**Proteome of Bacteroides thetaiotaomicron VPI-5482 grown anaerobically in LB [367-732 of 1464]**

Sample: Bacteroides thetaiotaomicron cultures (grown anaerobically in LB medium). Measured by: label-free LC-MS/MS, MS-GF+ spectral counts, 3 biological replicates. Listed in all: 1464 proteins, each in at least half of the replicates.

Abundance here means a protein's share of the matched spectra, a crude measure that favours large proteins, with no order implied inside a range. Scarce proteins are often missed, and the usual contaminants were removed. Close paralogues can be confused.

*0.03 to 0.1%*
Acyl carrier protein (acpP); Acetylglutamate kinase (argB); N-acetyl-gamma-glutamyl-phosphate reductase (argC); N-succinylornithine carbamoyltransferase (argF'); Arginine--tRNA ligase (argS); ATP synthase subunit b (atpF); RiboL-PSP-HEPN domain-containing protein (BT_0083); Peptidase (BT_0149); Stress responsive A/B barrel domain-like protein (BT_0185); Possible Pirin family protein (BT_0187); Glutamine-dependent NAD+ synthetase (BT_0205); Dihydrolipoyl dehydrogenase (BT_0309); Lipoamide acyltransferase component of branched-chain alpha-keto acid dehydrogenase complex (BT_0311); Vitellogenin II (BT_0315); SusD homolog (BT_0318); Ketoisovalerate oxidoreductase subunit vorA (BT_0330); Xylulose kinase (Xylulokinase) (BT_0350); AAA-ATPase-like domain-containing protein (BT_0374); YtxH domain-containing protein (BT_0408); Putative short-chain dehydrogenase (BT_0409); Sporulation related (BT_0410); Indolepyruvate oxidoreductase subunit IorA (BT_0430); Putative xylose repressor (BT_0433); Beta-hexosaminidase (BT_0459).
Putative gluconate aldolase (BT_0489); Anthranilate synthase component I (BT_0532); Putative glycerophosphodiester phosphodiesterase (BT_0550); Amidophosphoribosyltransferase (BT_0555); Mannose-1-phosphate guanylyltransferase (BT_0558); Lipoprotein protein, putative (BT_0573); RNA polymerase Rpb6 (BT_0574); UvrABC system protein A (BT_0578); UDP-N-acetylglucosamine 2-epimerase (BT_0601); Probable transcriptional regulatory protein BT_0627 (BT_0627); Winged helix-turn-helix domain-containing protein (BT_0631a); Uncharacterized RNA methyltransferase BT_0643 (BT_0643); Carboxynorspermidine decarboxylase (BT_0674); GTP pyrophosphokinase (BT_0700); 1,4-alpha-glucan branching enzyme (BT_0771); Alpha-amylase 3 (BT_0773); UDP-glucose 6-dehydrogenase (BT_0829); ATP-dependent protease (BT_0837); Uncharacterized protein (BT_0854); Putative deiminase (BT_0876); Putative universal stress protein UspA (BT_0901); DNA-binding protein (BT_0902); Protein BatD (BT_0904); DUF4295 domain-containing protein (BT_0914a).
ABC transporter, ATP-binding protein (BT_0925); Putative lipoprotein (BT_1007); Alpha-1,2-mannosidase family protein (BT_1032); Concanavalin A-like lectin/glucanase (BT_1037); SusD homolog (BT_1039); SusC homolog (BT_1040); DUF4251 domain-containing protein (BT_1072); DUF4136 domain-containing protein (BT_1073); Aldo/keto reductase (BT_1115); Putative aminopeptidase C (BT_1161); ABC transporter ATP-binding protein (BT_1186); Putative xylanase (BT_1192); Putative peroxidase family protein (BT_1219); 6-phosphogluconolactonase (BT_1220); 2,3-cyclic-nucleotide 2-phosphodiesterase (BT_1236); Putative RNA binding protein with S1 RNA-binding domain (BT_1238); ABC transporter ATP-binding protein (BT_1242); Thiol:disulfide interchange protein (BT_1292); Glycogen [starch] synthase, glycosyltransferase (BT_1294); RNA polymerase sigma factor rpoD (Sigma-A) (BT_1311); Riboflavin synthase alpha chain (BT_1317); Putative translation initiation inhibitor (BT_1336); Tetratricopeptide repeat family protein (BT_1359); DUF3127 domain-containing protein (BT_1365).
ABM domain-containing protein (BT_1428); Putative oxidoreductase (BT_1433); SusC homolog (BT_1440); Biotin carboxyl carrier protein (BT_1448); Putative outer membrane protein (BT_1452); Thioredoxin (TRX) (BT_1456); Aspartate aminotransferase (BT_1476); Fucose isomerase (BT_1477); AAA-ATPase-like domain-containing protein (BT_1484); N-acetyltransferase domain-containing protein (BT_1493); DNA-binding protein HU (BT_1499); Alanine dehydrogenase (BT_1554); 2-nitropropane dioxygenase-like dioxygenase (BT_1555); Nicotinate-nucleotide pyrophosphorylase (BT_1560); Putative dehydrogenase (BT_1575); Putative Pirin family protein (BT_1576); DUF4468 domain-containing protein (BT_1579); Lactoylglutathione lyase (BT_1580); Putative secreted sulfatase (BT_1624); AAA-ATPase-like domain-containing protein (BT_1642); dTTP/UTP pyrophosphatase (BT_1676); Putative NADH dehydrogenase/NAD(P)H nitroreductase (BT_1680); Sodium pump decarboxylase, gamma subunit (BT_1687); Biotin carboxyl carrier protein (BCCP) (BT_1688).
Sialic acid synthase (N-acetylneuraminate synthase) (BT_1714); UvrABC system protein A (BT_1739); Glycoside hydrolase family 32 (BT_1760); DUF4960 domain-containing protein (BT_1761); SusD homolog (BT_1762); Aldose 1-epimerase family protein (BT_1764); DUF4925 domain-containing protein (BT_1798); Conserved protein, with weak BamHI domain (BT_1809); Putative chaperone DnAJ (BT_1812); Low-specificity L-threonine aldolase (BT_1815); Putative alanyl dipeptidyl peptidase (BT_1838); Cysteine synthase (BT_1852); Putative alpha-1,2-mannosidase (BT_1878); 7-alpha-hydroxysteroid dehydrogenase (BT_1911); Putative metal-dependent hydrolase (BT_1924); Putative cell wall biogenesis protein (BT_1955); Metallopeptidase family M24, putative Xaa-Pro dipeptidase (BT_1974); Cation efflux system protein (BT_2038); Biopolymer transporter ExbD (BT_2053); Hydrolase, putative (BT_2056); Putative isoprenyl synthetase (BT_2058); Peptidyl-prolyl cis-trans isomerase (BT_2079); Methylglyoxal synthase (BT_2150); Outer membrane protein Omp121 (BT_2260).
DGQHR domain-containing protein (BT_2354); Transcriptional regulator (BT_2360); Uncharacterized protein (BT_2388); Threonine synthase (BT_2401); Aspartokinase/homoserine dehydrogenase (BT_2403); Hexokinase type III (BT_2430); Pyridine nucleotide-disulphide oxidoreductase (BT_2434); Peptide methionine sulfoxide reductase msrA/msrB (BT_2499); Uridine kinase (Uridine monophosphokinase) (BT_2527); AAA-ATPase-like domain-containing protein (BT_2553); HIT family protein (BT_2566); DUF4361 domain-containing protein (BT_2624); Putative cell surface protein, have conserved domain (BT_2627); Putative alpha-1,2-mannosidase (BT_2629); Minor fimbrium subunit Mfa1 C-terminal domain-containing protein (BT_2658); Tetratricopeptide repeat family protein (BT_2663); Putative mannose-1-phosphate guanylyltransferase (BT_2781); Transcriptional regulator (BT_2783); GTP-binding elongation factor family protein TypA/BipA (BT_2787); Uracil phosphoribosyltransferase (BT_2791); Carboxy-terminal processing protease (BT_2798); SusC homolog (BT_2805); Alkyl hydroperoxide reductase subunit F (BT_2811); TPR domain-containing protein (BT_2816).
2-oxoglutarate synthase subunit korB (BT_2837); Acetyl-CoA synthetase (BT_2924); UDP-N-acetyl-D-mannosamine dehydrogenase (BT_2945); Peptidyl-prolyl cis-trans isomerase (BT_2976); Transcriptional regulator (BT_2978); Toll-Interleukin receptor (BT_3003); 2-dehydropantoate 2-reductase (BT_3117); L-aspartate oxidase (BT_3184); Galactose mutarotase-like protein (BT_3233); DNA polymerase I (BT_3260); Beta-galactosidase (BT_3293); Fructokinase (BT_3305); 4-hydroxy-tetrahydrodipicolinate reductase (BT_3320); Acyl-[acyl-carrier-protein]--UDP-N-acetylglucosamine O-acyltransferase (BT_3336); AcrB/AcrD family multidrug resistance protein (BT_3338); ABC transporter, ATP-binding protein (BT_3386); Fe-S cluster assembly protein SufD (BT_3408); Cysteine desulfurase (BT_3409); Cell division protein ftsA (BT_3445); UDP-N-acetylmuramate--L-alanine ligase (BT_3447); Alpha-1,2-mannosidase (BT_3527); Acetylornithine deacetylase (BT_3549); Peptide chain release factor RF-2 (BT_3552); SusD homolog (BT_3568).
Topoisomerase IV subunit A (BT_3579); AAA-ATPase-like domain-containing protein (BT_3637); UDP-N-acetylmuramoyl-tripeptide--D-alanyl-D-alanine ligase (BT_3644); Phosphatidylglycerol lysyltransferase C-terminal domain-containing protein (BT_3689); Phospholipid/glycerol acyltransferase (BT_3714); Putative outer membrane protein (BT_3725); YtxH domain-containing protein (BT_3737); Acetyl-coenzyme A synthetase (BT_3755); Transcriptional regulator (BT_3756); DUF4890 domain-containing protein (BT_3769); Putative glycosidase, PH117-related (BT_3780); Putative alpha-1,2-mannosidase (BT_3784); IPT/TIG domain-containing protein (BT_3787); Concanavalin A-like lectin/glucanase (BT_3791); Putative alpha-1,6-mannanase (BT_3792); Putative endothelin-converting enzyme (BT_3810); Putative endothelin-converting enzyme (BT_3811); Rod shape-determining protein MreB (BT_3813); SusD homolog (BT_3855); Tryptophanyl-tRNA synthetase (BT_3864); Beta-N-hexosaminidase, glycosyl hyrolase family 20 (BT_3868); Putative phosphohydrolase, Icc family (BT_3885); Conserved hypothetical membrane protein (BT_3901a); Putative multidrug resistance protein (BT_3904).
Putative alkaline protease aprF (BT_3905); Chorismate mutase/prephenate dehydratase (TyrA) (BT_3933); TPR domain-containing protein (BT_3937); Single-stranded-DNA-specific exonuclease recJ (BT_3939); Uncharacterized protein (BT_3948); DUF4302 domain-containing protein (BT_3961); Glycoside hydrolase family 92 (BT_3963); Putative secretory protein (BT_3964); Putative alpha-1,2-mannosidase (BT_3965); Uncharacterized protein (BT_3981); SusC homolog (BT_3983); Endo-beta-N-acetylglucosaminidase F1 (BT_3987); Putative chromosome partitioning protein parB (BT_4001); AAA-ATPase-like domain-containing protein (BT_4046); Putative aminotransferase (BT_4138); Phosphoglycolate phosphatase (BT_4184); Acyl-[acyl-carrier-protein]--UDP-N-acetylglucosamine O-acyltransferase (BT_4205); Putative phosphoribosylformylglycinamidine cyclo-ligase (BT_4211); Beta-galactosidase (BT_4241); Putative TPR domain protein (BT_4254); Deoxycytidylate deaminase (BT_4260); Glycoside transferase family 4 (BT_4304); DUF4270 domain-containing protein (BT_4306); Putative glycogen synthase (BT_4307).
NADPH-dependent glutamate synthase small chain (BT_4310); 2-dehydro-3-deoxyphosphooctonate aldolase (BT_4321); DUF4836 family protein (BT_4327); Tetrapyrrole methylase family protein/MazG family (BT_4350); Hypoxanthine-guanine phosphoribosyltransferase (BT_4386); AAA-ATPase-like domain-containing protein (BT_4445); LUD domain-containing protein (BT_4457); KamA family protein (BT_4474); MaoC-like domain-containing protein (BT_4503); Uncharacterized protein (BT_4557); Amidophosphoribosyltransferase (BT_4582); Histidine triad (HIT) protein (BT_4586); DUF306 domain-containing protein (BT_4614); Tryptophan synthase (BT_4664); Putative periplasmic protein (BT_4676); L-serine dehydratase (BT_4678); Alpha-amylase (BT_4690); Non-specific DNA-binding protein Dps (BT_4715); Fimbrillin family protein (BT_p548229); Cytidylate kinase (cmk); Peptide deformylase (def); Beta-ketoacyl-[acyl-carrier-protein] synthase III 2 (fabH2); GDP-L-fucose synthase (fcl); Signal recognition particle protein (ffh).
Formate--tetrahydrofolate ligase (fhs); Flotillin-like protein FloA (floA); Methionyl-tRNA formyltransferase (fmt); Bifunctional protein FolD (folD); Signal recognition particle receptor FtsY (ftsY); Glycine cleavage system H protein (gcvH); GMP synthase [glutamine-hydrolyzing] 1 (guaA1); Hydroxylamine reductase (hcp); GTPase HflX (hflX); Histidinol dehydrogenase (hisD); ATP phosphoribosyltransferase (hisG); Imidazolonepropionase (hutI); Dihydroxy-acid dehydratase (ilvD); Translation initiation factor IF-1 (infA); 2-isopropylmalate synthase (leuA); DNA ligase (ligA); UDP-3-O-acylglucosamine N-acyltransferase (lpxD); Methionine aminopeptidase (map); 1,4-dihydroxy-2-naphthoyl-CoA synthase (menB); 2-succinyl-5-enolpyruvyl-6-hydroxy-3-cyclohexene-1-carboxylate synthase (menD); Homoserine O-acetyltransferase (metAA); Methylglyoxal synthase (mgsA); tRNA-2-methylthio-N(6)-dimethylallyladenosine synthase (miaB); UDP-N-acetylmuramoylalanine--D-glutamate ligase (murD).
UDP-N-acetylmuramoyl-L-alanyl-D-glutamate--2,6-diaminopimelate ligase (murE); Quinolinate synthase A (nadA); Probable endonuclease 4 (nfo); Na(+)-translocating NADH-quinone reductase subunit F (nqrF); 3-methyl-2-oxobutanoate hydroxymethyltransferase (panB); Pantothenate synthetase (panC); 4-hydroxythreonine-4-phosphate dehydrogenase (pdxA); Phenylalanine--tRNA ligase alpha subunit (pheS); Pyrroline-5-carboxylate reductase (proC); Dihydroorotate dehydrogenase B (NAD(+)), catalytic subunit (pyrD); Orotidine 5'-phosphate decarboxylase (pyrF); Aspartate carbamoyltransferase regulatory chain (pyrI); S-adenosylmethionine:tRNA ribosyltransferase-isomerase (queA); NADPH-dependent 7-cyano-7-deazaguanine reductase (queF); Large ribosomal subunit protein uL5 (rplE); Large ribosomal subunit protein bL9 (rplI); Large ribosomal subunit protein uL11 (rplK); 50S ribosomal protein L13 (rplM); Large ribosomal subunit protein uL16 (rplP); Large ribosomal subunit protein bL17 (rplQ); Large ribosomal subunit protein bL19 (rplS); Large ribosomal subunit protein bL20 (rplT); Large ribosomal subunit protein bL21 (rplU); Large ribosomal subunit protein uL22 (rplV).
50S ribosomal protein L23 (rplW); Large ribosomal subunit protein uL24 (rplX); Large ribosomal subunit protein bL25 (rplY); Large ribosomal subunit protein uL29 (rpmC); Small ribosomal subunit protein uS3 (rpsC); Small ribosomal subunit protein uS5 (rpsE); Small ribosomal subunit protein uS8 (rpsH); Small ribosomal subunit protein uS9 (rpsI); Small ribosomal subunit protein uS10 (rpsJ); Small ribosomal subunit protein uS12 (rpsL); Small ribosomal subunit protein uS14 (rpsN); Small ribosomal subunit protein uS15 (rpsO); Small ribosomal subunit protein bS16 (rpsP); Small ribosomal subunit protein uS17A (rpsQ1); Small ribosomal subunit protein bS18 (rpsR); 30S ribosomal protein S21 (rpsU); Ribosomal RNA small subunit methyltransferase H (rsmH); Biosynthetic arginine decarboxylase (speA); Serine palmitoyltransferase (spt); Glucan 1,4-alpha-glucosidase SusB (susB); Tyrosine--tRNA ligase (tyrS); Ribosome-binding ATPase YchF (ychF).

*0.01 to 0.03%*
3-dehydroquinate dehydratase (aroQ); Outer membrane protein beta-barrel domain-containing protein (BT_0227); Uncharacterized protein (BT_0261); SusD/RagB family nutrient-binding outer membrane lipoprotein (BT_0319); Putative sugar epimerase/aldolase (BT_0353); Tetratricopeptide repeat (TPR) family protein (BT_0421); Beta-mannosidase (BT_0458); Altronate hydrolase (BT_0486); TonB-dependent outer membrane receptor (BT_0504); Cation efflux system protein czcB (BT_0679); Putative phosphatase/phosphohexomutase (BT_0697); Succinyl-CoA ligase (BT_0787); Xylulose kinase (Xylulokinase) (BT_0792).
von Willebrand factor-like, type A (BT_0909); Two-component system sensor histidine kinase (BT_1058); V-type ATP synthase subunit I (BT_1296); Flavoprotein (BT_1362); DNA Pol III Epsilon Chain (BT_1363); 4-carboxymuconolactone decarboxylase (BT_1393); Putative hydrolase (BT_1400); SusD homolog (BT_1439); Conserved protein, with a weak D-galactarate dehydratase/altronate hydrolase domain (BT_1828); Choloylglycine hydrolase (BT_2086); SusD homolog (BT_2269); Phosphoglycerate mutase (BT_2402); Alpha-galactosidase (BT_2662).
Histidine ammonia-lyase (BT_2690); Long-chain-fatty-acid--CoA ligase (BT_2782); SusD homolog (BT_2806); Histidine kinase (BT_2850); Putative flagellar motor protein MotB (BT_3129); Dihydrolipoyl dehydrogenase (BT_3186); Putative dehydrogenase (BT_3581); DUF5018 domain-containing protein (BT_3743); Acetylornithine aminotransferase (BT_3758); Putative RNA-binding protein rbpA (BT_3840); Ribulose-phosphate 3-epimerase (BT_3946); 3-dehydroquinate synthase (BT_3975); Putative ArgK protein with ATPase and kinase domains (BT_4049).
Uncharacterized protein (BT_4360); Tetratricopeptide repeat protein (BT_4361); Putative sugar kinase (BT_4383); 6-carboxy-5,6,7,8-tetrahydropterin synthase (BT_4453); DUF262 domain-containing protein (BT_4516); DUF262 domain-containing protein (BT_4537); Putative bacterioferritin co-migratory protein (BT_4611); Outer membrane efflux protein (BT_4695); Putative hydrolase, haloacid dehalogenase-like hydrolase (BT_4699); NAD-dependent protein deacylase (cobB); ATP-dependent zinc metalloprotease FtsH (ftsH); Histidine biosynthesis bifunctional protein HisB (hisB); Translation initiation factor IF-3 (infC).
Dihydroorotate dehydrogenase B (NAD(+)), electron transfer subunit (pyrK); Large ribosomal subunit protein bL28 (rpmB); Large ribosomal subunit protein bL35 (rpmI); Anthranilate phosphoribosyltransferase (trpD).